## Aedes aegypti 5564118 (NADP-dependent oxidoreductase domain-containing protein)

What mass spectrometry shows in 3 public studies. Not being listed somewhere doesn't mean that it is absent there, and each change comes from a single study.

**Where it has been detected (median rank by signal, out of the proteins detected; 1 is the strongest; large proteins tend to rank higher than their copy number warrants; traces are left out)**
- midgut; no. 140 of 2900 (1 study)
- larva; no. 150 of 860 (1 study)
- adult female; no. 220 of 450 (1 study)
- testis (Aedes aegypti with Wolbachia pipientis); no. 650 of 2400 (1 study)

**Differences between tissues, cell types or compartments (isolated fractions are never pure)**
- Aedes aegypti | early embryo vs testis | quantified only in testis (n=3)